Saccharomyces cerevisiae Serine/threonine-protein kinase MPS1 (MPS1)

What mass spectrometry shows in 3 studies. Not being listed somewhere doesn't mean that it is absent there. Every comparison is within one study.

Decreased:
- Zeocin vs untreated, in wild-type cells, in chromatin fraction of alpha-factor G1-arrested Saccharomyces cerevisiae cells: 1.5-fold (n=3)

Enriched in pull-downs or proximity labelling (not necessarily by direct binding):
- Sgo1-6His-3Flag pull-down vs untagged control, in affinity purifications of Sgo1-6His-3Flag from Saccharomyces cerevisiae cells arrested in benomyl vs affinity purifications from Saccharomyces cerevisiae cells arrested in benomyl: quantified only in wild-type Sgo1 (n=3)

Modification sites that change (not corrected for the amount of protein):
- S277 phosphorylation (P54199): nitrogen starvation vs exponential growth, wild type, in Saccharomyces cerevisiae wild-type cells grown in synthetic dextrose complete medium: 2.2-fold lower (n=6)
- S279 phosphorylation (P54199): nitrogen starvation vs exponential growth, wild type, in Saccharomyces cerevisiae wild-type cells grown in synthetic dextrose complete medium: 2.9-fold lower (n=6)
- S281 phosphorylation (P54199): nitrogen starvation vs exponential growth, wild type, in Saccharomyces cerevisiae wild-type cells grown in synthetic dextrose complete medium: 3.6-fold lower (n=6)
- S292 phosphorylation (P54199): nitrogen starvation vs exponential growth, wild type, in Saccharomyces cerevisiae wild-type cells grown in synthetic dextrose complete medium: 1.9-fold lower (n=6)
- S306 phosphorylation (P54199): nitrogen starvation vs exponential growth, wild type, in Saccharomyces cerevisiae wild-type cells grown in synthetic dextrose complete medium: 2.7-fold lower (n=6)
- S332 phosphorylation (P54199): nitrogen starvation vs exponential growth, wild type, in Saccharomyces cerevisiae wild-type cells grown in synthetic dextrose complete medium: 1.8-fold lower (n=6)
- S336 phosphorylation (P54199): nitrogen starvation vs exponential growth, wild type, in Saccharomyces cerevisiae wild-type cells grown in synthetic dextrose complete medium: 2.9-fold lower (n=6)
- S363 phosphorylation (P54199): nitrogen starvation vs exponential growth, wild type, in Saccharomyces cerevisiae wild-type cells grown in synthetic dextrose complete medium: 2.3-fold lower (n=6)
- S5 phosphorylation (P54199): nitrogen starvation vs exponential growth, wild type, in Saccharomyces cerevisiae wild-type cells grown in synthetic dextrose complete medium: 2.8-fold lower (n=6)
- S50 phosphorylation (P54199): nitrogen starvation vs exponential growth, wild type, in Saccharomyces cerevisiae wild-type cells grown in synthetic dextrose complete medium: 2.8-fold lower (n=6)
- T145 phosphorylation (P54199): nitrogen starvation vs exponential growth, wild type, in Saccharomyces cerevisiae wild-type cells grown in synthetic dextrose complete medium: 2.6-fold lower (n=6)
- T294 phosphorylation (P54199): nitrogen starvation vs exponential growth, wild type, in Saccharomyces cerevisiae wild-type cells grown in synthetic dextrose complete medium: 2.4-fold lower (n=6)
- T3 phosphorylation (P54199): nitrogen starvation vs exponential growth, wild type, in Saccharomyces cerevisiae wild-type cells grown in synthetic dextrose complete medium: 2.3-fold lower (n=6)
- T389 phosphorylation (P54199): nitrogen starvation vs exponential growth, wild type, in Saccharomyces cerevisiae wild-type cells grown in synthetic dextrose complete medium: 2-fold lower (n=6)
- T591 phosphorylation (P54199): nitrogen starvation vs exponential growth, wild type, in Saccharomyces cerevisiae wild-type cells grown in synthetic dextrose complete medium: 2.5-fold lower (n=6)